Homer protein homolog 2 (Homer2), Rattus norvegicus

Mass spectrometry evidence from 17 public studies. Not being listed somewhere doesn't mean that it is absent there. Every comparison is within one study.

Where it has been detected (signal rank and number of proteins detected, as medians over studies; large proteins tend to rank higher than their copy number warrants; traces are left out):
lateral septum | rank 790 of 3800 (1 study)
brain | rank 2500 of 5500 (2 studies, 1200 to 3800)
PC12 cells | rank 2100 of 3900 (1 study)
medial prefrontal cortex | rank 2300 of 4500 (1 study)
hippocampus | rank 2500 of 5200 (6 studies, 1700 to 3300)
heart | rank 2800 of 5200 (4 studies, 1200 to 3700)
cardiomyocytes | rank 3500 of 5500 (1 study)
frontal cortex | rank 3900 of 6700 (1 study)
INS-1E cells | rank 5200 of 10000 (1 study)
kidney | rank 4600 of 7300 (3 studies, 1800 to 4700)
primitive heart tube | rank 4900 of 7100 (1 study)

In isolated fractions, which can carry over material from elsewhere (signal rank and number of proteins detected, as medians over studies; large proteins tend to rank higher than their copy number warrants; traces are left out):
INS-1E cells, nucleus | rank 1500 of 9300 (1 study)

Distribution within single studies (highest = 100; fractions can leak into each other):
brain 100, heart 83, kidney 62, skeletal muscle 53, down to spleen 24
fractions of INS-1E cells: nucleus 100, membranes 12, whole 11, cytoplasm 9

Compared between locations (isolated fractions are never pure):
cytoplasm vs total lysate [Rattus norvegicus INS-1E cells]: 1.7x lower (n=3)
nucleus vs total lysate [Rattus norvegicus INS-1E cells]: 8.6x higher (n=3)
liver vs brain [Rattus norvegicus]: 3.2x lower (n=8, technical repeats)